**nanA – N-acetylneuraminate lyase in Clostridioides difficile [Q185B3]**

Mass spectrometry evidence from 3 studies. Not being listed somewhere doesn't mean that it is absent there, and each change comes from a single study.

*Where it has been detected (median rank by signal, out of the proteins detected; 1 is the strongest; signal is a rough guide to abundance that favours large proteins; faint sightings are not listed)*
cultured cells: rank 670 of 1700 (2 studies, 640 to 700)
cultured cells (Clostridioides difficile with Agathobacter rectalis): rank 1000 of 1700 (1 study)

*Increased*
spores of Clostridioides difficile 630 vs vegetative cells of Clostridioides difficile 630 grown in culture | spores vs vegetative cells | 79-fold (n=3)

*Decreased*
Clostridioides difficile 630 grown anaerobically in mGAM medium | co-culture with Agathobacter rectalis vs mono-culture | 2.1-fold (n=4)